Title: HNRNPU Heteroous nuclear ribonucleoprotein U, Equus caballus [A0A9L0RMH2]

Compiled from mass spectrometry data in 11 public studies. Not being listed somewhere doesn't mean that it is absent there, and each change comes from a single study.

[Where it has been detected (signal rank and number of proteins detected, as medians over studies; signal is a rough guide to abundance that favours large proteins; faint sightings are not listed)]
endometrium | rank 94 of 2000 (1 study)
myofibroblasts | rank 250 of 3200 (1 study)
articular cartilage | rank 240 of 3000 (1 study)
superficial digital flexor tendon | rank 380 of 4600 (1 study)
common digital extensor tendon | rank 370 of 3800 (1 study)
dental pulp | rank 190 of 880 (1 study)
deep digital flexor tendon | rank 420 of 3900 (1 study)
right ventricle | rank 540 of 4600 (1 study)
right atrium | rank 710 of 3900 (2 studies, 630 to 790)
left ventricle | rank 700 of 3600 (2 studies, 630 to 780)
yolk sac fluid | rank 300 of 660 (1 study)
left atrium | rank 700 of 3100 (3 studies, 480 to 730)
synovial fluid | rank 420 of 670 (1 study)

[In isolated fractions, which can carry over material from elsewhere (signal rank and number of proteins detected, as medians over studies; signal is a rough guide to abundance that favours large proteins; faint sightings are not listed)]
superficial digital flexor tendon, interfascicular matrix | rank 92 of 370 (1 study)